Title: Rattus norvegicus Dcun1d5 (DCN1-like protein 5)

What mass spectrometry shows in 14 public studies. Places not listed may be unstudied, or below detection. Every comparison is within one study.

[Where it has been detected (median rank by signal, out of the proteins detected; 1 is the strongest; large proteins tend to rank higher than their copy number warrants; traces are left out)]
- PC12 cells | #240 of 2900 (2 studies, 65 to 410)
- cultured neuronal cells | #760 of 6300 (1 study)
- heart primordium | #2000 of 7200 (1 study)
- primitive heart tube | #2400 of 7100 (1 study)
- spinal cord | #2800 of 7100 (1 study)
- astrocytes | #2200 of 3700 (1 study)
- testis | #2600 of 4200 (2 studies, 1900 to 3300)
- cardiomyocytes | #2800 of 4000 (1 study)
- bone marrow mesenchymal stromal cells | #4700 of 7300 (1 study)
- kidney | #4900 of 7600 (2 studies, 4700 to 5100)
- neurointermediate lobe of pituitary | #5400 of 7800 (1 study)

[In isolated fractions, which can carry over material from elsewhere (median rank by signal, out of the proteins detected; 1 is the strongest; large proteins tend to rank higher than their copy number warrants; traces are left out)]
- PC12 cells, culture medium | #180 of 1900 (1 study)

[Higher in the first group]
- 1 day of differentiation vs undifferentiated myoblasts — membrane-enriched fraction of rat L6 myoblast cell line differentiated into myotubes — 1.4x (n=3)
- 3 days of differentiation vs undifferentiated myoblasts — membrane-enriched fraction of rat L6 myoblast cell line differentiated into myotubes — 1.5x (n=3)
- 7-day myotubes vs undifferentiated myoblasts — membrane-enriched fraction of rat L6 myoblast cell line differentiated into myotubes — 1.6x (n=3)
- ATG5 knockout vs wild type — rat PC12 cells (total cell lysate) — 1.7x (n=3)